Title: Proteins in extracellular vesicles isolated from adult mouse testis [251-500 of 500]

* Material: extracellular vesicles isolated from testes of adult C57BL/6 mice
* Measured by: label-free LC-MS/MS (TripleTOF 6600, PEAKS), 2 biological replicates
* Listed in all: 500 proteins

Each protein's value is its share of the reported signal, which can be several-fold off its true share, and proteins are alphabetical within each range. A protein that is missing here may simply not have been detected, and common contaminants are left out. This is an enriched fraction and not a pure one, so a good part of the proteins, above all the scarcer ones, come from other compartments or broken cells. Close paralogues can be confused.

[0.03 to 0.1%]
Adam1b (Disintegrin and metalloproteinase domain-containing protein 1b): usual location: membrane; Ano6 (Anoctamin-6): usual location: cell membrane; Atp6v0a1 (V-type proton ATPase subunit a); Ccnyl1 (Cyclin-Y-like protein 1): usual location: cell membrane; Cldn11 (Claudin-11): usual location: cell junction and tight junction; Cox7c (Cytochrome c oxidase subunit 7C, mitochondrial): usual location: mitochondrion; Csl (Citrate synthase); Derl1 (Derlin-1): usual location: endoplasmic reticulum; Igkv2-137 (Immunoglobulin kappa chain variable 2-137); Kdelr1 (ER lumen protein-retaining receptor 1): usual location: Golgi and cytoplasmic vesicle; Maob (Amine oxidase [flavin-containing] B): usual location: mitochondrion; Mtch1 (Mitochondrial carrier homolog 1): usual location: mitochondrion.
Scamp3 (Secretory carrier-associated membrane protein); Slc12a4 (Solute carrier family 12 member 4): usual location: cell membrane; Slc2a5 (Solute carrier family 2, facilitated glucose transporter member 5): usual location: apical cell membrane and cell membrane; Slc44a1 (Choline transporter-like protein 1): usual location: cell membrane and mitochondrion; Slc6a16 (Solute carrier family 6 member 16); Syngr4 (Synaptogyrin-4): usual location: membrane; Tmem175 (Endosomal/lysosomal proton channel TMEM175): usual location: endosome membrane and lysosome; Tmem225 (Transmembrane protein 225): usual location: cytoplasmic vesicle and secretory vesicle; Tmx2 (Thioredoxin-related transmembrane protein 2): usual location: endoplasmic reticulum and mitochondrion; Tsn (Translin): usual location: cytoplasm and nucleus.

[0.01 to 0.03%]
1700029H14Rik (RIKEN cDNA 1700029H14 gene); 1700057G04Rik (Phospholipid scramblase); Abcb10 (ATP-binding cassette sub-family B member 10, mitochondrial): usual location: mitochondrion; Abcb6 (ATP-binding cassette sub-family B member 6): usual location: cell membrane and mitochondrion; Abcc12 (ATP-binding cassette sub-family C member 12): usual location: endoplasmic reticulum; Acox3 (Acyl-coenzyme A oxidase); Acsl6 (Long-chain-fatty-acid--CoA ligase 6); Actb (Actin cytoplasmic 1); Actg1 (Actin, cytoplasmic 2): usual location: cytoplasm and cytoskeleton; Akap4 (A-kinase anchor protein 4): usual location: cell projection and cilium; Aldh3b1 (Aldehyde dehydrogenase family 3 member B1): usual location: cell membrane; Aldh7a1 (Alpha-aminoadipic semialdehyde dehydrogenase): usual location: cytoplasm and cytosol; Alpl (Alkaline phosphatase, tissue-nonspecific isozyme): usual location: cell membrane and extracellular vesicle membrane; Ankh (Mineralization regulator ANKH): usual location: cell membrane; Atp11b (Phospholipid-transporting ATPase IF): usual location: recycling endosome membrane and early endosome; Atp1a2 (Sodium/potassium-transporting ATPase subunit alpha); Bcat2 (Branched-chain-amino-acid aminotransferase); C3 (Complement C3): usual location: secreted and cell surface; Cat (Catalase): usual location: peroxisome; Catsperb (Cation channel sperm-associated auxiliary subunit beta): usual location: cell projection and cilium; Catsperg1 (Cation channel sperm-associated protein subunit gamma 1): usual location: membrane; Catsperg2 (Cation channel sperm-associated auxiliary subunit gamma 2): usual location: cell projection and cilium; Cd151 (CD151 antigen): usual location: cell membrane; Cd36 (Platelet glycoprotein 4): usual location: cell membrane and apical cell membrane; Cd81 (CD81 antigen): usual location: cell membrane and basolateral cell membrane; Cers3 (Ceramide synthase 3): usual location: endoplasmic reticulum; Cisd2 (CDGSH iron-sulfur domain-containing protein 2): usual location: endoplasmic reticulum and mitochondrion; Ckap5 (Cytoskeleton-associated protein 5); Clcn3 (Chloride channel protein).
Cldn3 (Claudin-3): usual location: cell junction and tight junction; Cldnd1 (Claudin domain-containing protein 1): usual location: cell junction and tight junction; Cln3 (Battenin); Cyp11a1 (Cholesterol side-chain cleavage enzyme, mitochondrial): usual location: mitochondrion; Dnajc11 (DnaJ homolog subfamily C member 11): usual location: mitochondrion; Dpep3 (Dipeptidase 3): usual location: membrane; Dram2 (DNA damage-regulated autophagy modulator protein 2); Emb (Embigin): usual location: cell membrane and synapse; Erlin2 (Erlin-2); Extl2 (Exostosin-like 2); F11r (Junctional adhesion molecule A): usual location: cell junction and tight junction; Fth1 (Ferritin heavy chain): usual location: cytoplasm and cytoplasmic vesicle; Ftl1 (Ferritin); Ftmt (Ferritin, mitochondrial): usual location: mitochondrion; Ggt7 (Glutathione hydrolase 7): usual location: membrane; Glb1 (Beta-galactosidase): usual location: lysosome; Glipr1l2 (GLIPR1-like protein 2): usual location: membrane; Gm20538 (Predicted gene 20538); Golt1b (Vesicle transport protein GOT1B): usual location: Golgi; Gpd2 (Glycerol-3-phosphate dehydrogenase, mitochondrial): usual location: mitochondrion; Gpm6a (Neuronal membrane glycoprotein M6-a): usual location: cell membrane and cell projection; Gpm6b (Glycoprotein m6b isoform CRA_g); Gpr107 (Protein GPR107): usual location: cell membrane and Golgi; Gpr108 (Protein GPR108): usual location: Golgi; H2-Aa (H-2 class II histocompatibility antigen A-Q alpha chain); Hdhd2 (Haloacid dehalogenase-like hydrolase domain-containing protein 2); Hk1 (Hexokinase 1 isoform CRA_f); Hsd17b3 (17-beta-hydroxysteroid dehydrogenase type 3): usual location: endoplasmic reticulum; Hsd3b1 (3 beta-hydroxysteroid dehydrogenase/Delta 5-->4-isomerase type 1): usual location: endoplasmic reticulum and mitochondrion.
Hsd3b5 (NADPH-dependent 3-keto-steroid reductase Hsd3b5): usual location: endoplasmic reticulum and mitochondrion; Ier3ip1 (Immediate early response 3-interacting protein 1): usual location: endoplasmic reticulum; Ighg2b (Immunoglobulin heavy constant gamma 2B); Ighv10-3 (Immunoglobulin heavy variable V10-3); Igkc (Immunoglobulin kappa constant); Igkv1-122 (Immunoglobulin kappa chain variable 1-122); Itm2b (Integral membrane protein 2B): usual location: Golgi and cell membrane; Jagn1 (Protein jagunal homolog 1): usual location: endoplasmic reticulum; Kdelr2 (ER lumen protein-retaining receptor 2): usual location: endoplasmic reticulum and Golgi; Krt19 (Keratin, type I cytoskeletal 19); Laptm4a (Lysosomal-associated transmembrane protein 4A): usual location: endomembrane system and cell membrane; Lbr (Lamin-B receptor); Lclat1 (Lysocardiolipin acyltransferase 1): usual location: endoplasmic reticulum; Leprot (Leptin receptor gene-related protein): usual location: Golgi and endosome membrane; Lmf1 (Lipase maturation factor); Lpar1 (Lysophosphatidic acid receptor 1): usual location: cell surface and cell membrane; Magea13 (MAGE family member A13); March5 (E3 ubiquitin-protein ligase MARCH5); Marchf5 (E3 ubiquitin-protein ligase MARCHF5): usual location: mitochondrion and endoplasmic reticulum; Mcoln1 (Mucolipin-1): usual location: late endosome membrane and lysosome; Mfsd1 (Lysosomal dipeptide transporter MFSD1): usual location: lysosome; Mgst1 (Microsomal glutathione S-transferase 1): usual location: endoplasmic reticulum and mitochondrion; Mme (Neprilysin): usual location: cell membrane; Mpeg1 (Macrophage-expressed gene 1 protein): usual location: cytoplasmic vesicle membrane and cytoplasmic vesicle; mt-Co3 (Cytochrome c oxidase subunit 3): usual location: mitochondrion; Ndfip2 (NEDD4 family-interacting protein 2): usual location: endosome membrane and Golgi; Ndufb8 (NADH dehydrogenase [ubiquinone] 1 beta subcomplex subunit 8 mitochondrial); Ociad1 (OCIA domain-containing protein 1); Pacc1 (Proton-activated chloride channel): usual location: cell membrane.
Pgap1 (GPI inositol-deacylase): usual location: endoplasmic reticulum; Pkd2l2 (Polycystin-2-like protein 2): usual location: membrane; Plscr1 (Phospholipid scramblase 1): usual location: cell membrane and nucleus; Plscr3 (Phospholipid scramblase); Porcn (Protein-serine O-palmitoleoyltransferase porcupine): usual location: endoplasmic reticulum; Ppp3cc (Serine/threonine-protein phosphatase 2B catalytic subunit gamma isoform): usual location: mitochondrion; Prss21 (Testisin): usual location: cell membrane; Psen2 (Presenilin); Psma6 (Proteasome subunit alpha type-6): usual location: cytoplasm and nucleus; Psmd2 (26S proteasome non-ATPase regulatory subunit 2); Psme4 (Proteasome activator complex subunit 4): usual location: cytoplasm and cytosol; Ptdss2 (Phosphatidylserine synthase 2): usual location: endoplasmic reticulum and membrane; Ptgis (Prostacyclin synthase): usual location: endoplasmic reticulum; Retreg3 (Reticulophagy regulator 3): usual location: endoplasmic reticulum; Rnf167 (E3 ubiquitin-protein ligase RNF167): usual location: lysosome and endosome membrane; Ropn1 (Ropporin-1): usual location: cell projection and cilium; Sdhd (Succinate dehydrogenase [ubiquinone] cytochrome b small subunit, mitochondrial): usual location: mitochondrion; Sidt2 (SID1 transmembrane family member 2): usual location: lysosome and cell membrane; Slc12a6 (Solute carrier family 12 member 6); Slc22a16 (Solute carrier family 22 member 16): usual location: cell membrane; Slc25a13 (Electrogenic aspartate/glutamate antiporter SLC25A13, mitochondrial): usual location: mitochondrion; Slc36a1 (Proton-coupled amino acid transporter 1): usual location: cell membrane and apical cell membrane; Slc39a3 (Zinc transporter ZIP3): usual location: cell membrane and apical cell membrane; Slc39a7 (Zinc transporter SLC39A7): usual location: endoplasmic reticulum and Golgi; Slc41a3 (Solute carrier family 41 member 3): usual location: mitochondrion; Slc43a2 (Large neutral amino acids transporter small subunit 4): usual location: cell membrane and basolateral cell membrane; Slc6a21 (Transporter); Slc7a1 (High affinity cationic amino acid transporter 1); Slc8a2 (Sodium/calcium exchanger 2): usual location: cell membrane and basolateral cell membrane.
Slco3a1 (Solute carrier organic anion transporter family member); Slco6c1 (Solute carrier organic anion transporter family member 6C1): usual location: cell projection and cilium; Slco6d1 (Slco6d1 protein); Smim1 (Small integral membrane protein 1); Snrpd2 (Small nuclear ribonucleoprotein Sm D2): usual location: cytoplasm and cytosol; Snrpd3 (Small nuclear ribonucleoprotein Sm D3): usual location: cytoplasm and cytosol; Snrpf (Small nuclear ribonucleoprotein F): usual location: cytoplasm and cytosol; Spns1 (Protein spinster homolog 1); Sppl2c (Signal peptide peptidase-like 2C): usual location: endoplasmic reticulum; Tm7sf2 (Delta(14)-sterol reductase); Tm9sf2 (Transmembrane 9 superfamily member); Tmc5 (Transmembrane channel-like protein 5): usual location: membrane; Tmem104 (Transmembrane protein 104); Tmem164 (Transmembrane protein 164): usual location: membrane; Tmem222 (Transmembrane protein 222): usual location: membrane and cell projection; Tmem231 (Transmembrane protein 231): usual location: cell projection and cilium membrane; Tmem38b (Trimeric intracellular cation channel type B): usual location: endoplasmic reticulum; Tmem53 (Transmembrane protein 53); Tmem59 (Transmembrane protein 59); Tmem67 (Meckelin); Tmx3 (Protein disulfide-isomerase TMX3): usual location: endoplasmic reticulum; Tnpo3 (Transportin-3): usual location: nucleus and cytoplasm; Tspan14 (Tetraspanin-14): usual location: cell membrane; Uqcr10 (Cytochrome b-c1 complex subunit 9): usual location: mitochondrion; Vamp4 (Vesicle-associated membrane protein 4): usual location: Golgi; Vkorc1l1 (Vitamin K epoxide reductase complex subunit 1-like protein 1): usual location: endoplasmic reticulum; Vnn1 (Pantetheinase): usual location: cell membrane; Xpr1 (Solute carrier family 53 member 1): usual location: cell membrane; Zdhhc5 (Palmitoyltransferase ZDHHC5): usual location: cell membrane.

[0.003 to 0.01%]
2410002F23Rik (RIKEN cDNA 2410002F23 gene); Abca14 (ATP-binding cassette sub-family A (ABC1) member 14); Ace3 (Angiotensin-converting enzyme-like protein Ace3): usual location: cytoplasmic vesicle and secretory vesicle; Adam9 (Disintegrin and metalloproteinase domain-containing protein 9); Aldh2 (Aldehyde dehydrogenase mitochondrial); Anpep (Aminopeptidase N): usual location: cell membrane; Ap2a1 (AP-2 complex subunit alpha-1): usual location: cell membrane and membrane; Ap2a2 (AP-2 complex subunit alpha-2): usual location: cell membrane and membrane; Asrgl1 (Isoaspartyl peptidase/L-asparaginase): usual location: cytoplasm; Atp8a1 (Phospholipid-transporting ATPase IA): usual location: cytoplasmic vesicle and secretory vesicle; BC035947 (BC035947 protein); Cav2 (Caveolin-2): usual location: nucleus and cytoplasm; Ccny (Cyclin-Y): usual location: cell membrane.
Cct8 (T-complex protein 1 subunit theta): usual location: cytoplasm and cytoskeleton; Cd109 (CD109 antigen): usual location: cell membrane; Chmp4b (Charged multivesicular body protein 4b): usual location: cytoplasm and cytosol; Cldn34b4 (4930428D18Rik protein); Clgn (Calmegin): usual location: endoplasmic reticulum; Col6a4 (Collagen alpha-4(VI) chain): usual location: secreted and extracellular space; Colec12 (Collectin-12): usual location: membrane; Dhcr24 (Delta(24)-sterol reductase): usual location: endoplasmic reticulum and Golgi; Dld (Dihydrolipoyl dehydrogenase, mitochondrial): usual location: mitochondrion and nucleus; Dpp4 (Dipeptidyl peptidase 4): usual location: secreted and cell membrane; Ebp (3-beta-hydroxysteroid-Delta(8),Delta(7)-isomerase): usual location: endoplasmic reticulum and nucleus; Elovl5 (Elongation of very long chain fatty acids protein); Fam162a (Protein FAM162A): usual location: mitochondrion.
Fv4 (Retrovirus-related Env polyprotein from Fv-4 locus); Gja1 (Gap junction alpha-1 protein): usual location: cell membrane and cell junction; Gm5134 (Predicted gene 5134); Gng12 (Guanine nucleotide-binding protein G(I)/G(S)/G(O) subunit gamma-12): usual location: cell membrane; Got2 (Aspartate aminotransferase, mitochondrial): usual location: mitochondrion and cell membrane; H2-Ab1 (H-2 class II histocompatibility antigen, A-Q beta chain): usual location: membrane; Krtcap2 (Dolichyl-diphosphooligosaccharide--protein glycosyltransferase subunit KCP2): usual location: endoplasmic reticulum; Lpar3 (Lysophosphatidic acid receptor 3): usual location: cell membrane; March11 (E3 ubiquitin-protein ligase MARCH11); Marchf11 (E3 ubiquitin-protein ligase MARCHF11): usual location: cytoplasmic vesicle membrane; Mblac2 (Acyl-coenzyme A thioesterase MBLAC2): usual location: endoplasmic reticulum and cell membrane; Mboat7 (Membrane-bound acylglycerophosphatidylinositol O-acyltransferase MBOAT7): usual location: endoplasmic reticulum; Mpc2 (Mitochondrial pyruvate carrier 2): usual location: mitochondrion.
Mpdu1 (Mannose-P-dolichol utilization defect 1 protein); P10404 (MLV-related proviral Env polyprotein): usual location: virion membrane and cell membrane; Parp4 (Protein mono-ADP-ribosyltransferase PARP4): usual location: cytoplasm and nucleus; Pld3 (5'-3' exonuclease PLD3): usual location: endoplasmic reticulum and lysosome; Prdx3 (Thioredoxin-dependent peroxide reductase, mitochondrial): usual location: mitochondrion and cytoplasm; Prm3 (Protamine-3): usual location: nucleus and chromosome; Prss44 (Serine protease 44); Prss50 (Probable threonine protease PRSS50): usual location: membrane; Psen1 (Presenilin-1): usual location: endoplasmic reticulum and Golgi; Psmb8 (Proteasome subunit beta type-8): usual location: cytoplasm and nucleus; Sec11a (Signal peptidase complex catalytic subunit SEC11); Serpina5 (Plasma serine protease inhibitor): usual location: secreted and extracellular space; Slc30a5 (Proton-coupled zinc antiporter SLC30A5): usual location: Golgi and cytoplasmic vesicle.
Slc30a7 (Zinc transporter 7): usual location: Golgi and cytoplasmic vesicle; Slc6a6 (Sodium- and chloride-dependent taurine transporter): usual location: cell membrane; Slc7a6 (Y+L amino acid transporter 2): usual location: cell membrane; Ssr2 (Signal sequence receptor beta isoform CRA_b); Stard3 (StAR-related lipid transfer protein 3): usual location: late endosome membrane; Stx8 (Syntaxin-8): usual location: membrane; Tmem115 (Transmembrane protein 115): usual location: Golgi; Tmem256 (Transmembrane protein 256): usual location: membrane; Tmem267 (Transmembrane protein 267): usual location: membrane; Txnrd3 (Thioredoxin reductase 3); Ube4b (Ubiquitin conjugation factor E4 B); Ugt1a6 (UDP-glucuronosyltransferase 1A6): usual location: microsome and endoplasmic reticulum; Ugt1a6b (UDP-glucuronosyltransferase).
Vamp2 (Vesicle-associated membrane protein 2): usual location: cytoplasmic vesicle and secretory vesicle; Vamp3 (Vesicle-associated membrane protein 3): usual location: early endosome membrane and recycling endosome membrane; Yif1a (Protein YIF1A): usual location: endoplasmic reticulum and Golgi; Ywhaz (14-3-3 protein zeta/delta): usual location: cytoplasm and melanosome.

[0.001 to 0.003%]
Arl1 (ADP-ribosylation factor-like protein 1); Atp1a3 (Sodium/potassium-transporting ATPase subunit alpha-3): usual location: cell membrane; Cdipt (CDP-diacylglycerol--inositol 3-phosphatidyltransferase); Chd9 (Chromodomain-helicase-DNA-binding protein 9): usual location: cytoplasm and nucleus; Cyc1 (Cytochrome c1, heme protein, mitochondrial): usual location: mitochondrion; Gba1 (Lysosomal acid glucosylceramidase): usual location: lysosome; Itgav (Integrin alpha-V); Ppp6r3 (Serine/threonine-protein phosphatase 6 regulatory subunit 3): usual location: cytoplasm and nucleus; Prdx1 (Peroxiredoxin-1); Rhbdd3 (Rhomboid domain-containing protein 3): usual location: membrane; Slc4a10 (Sodium-driven chloride bicarbonate exchanger): usual location: basolateral cell membrane and apical cell membrane; Slc4a8 (Electroneutral sodium bicarbonate exchanger 1): usual location: cell membrane and apical cell membrane; Ttyh3 (Protein tweety homolog 3): usual location: cell membrane; Yipf3 (Protein YIPF3): usual location: cell membrane and Golgi.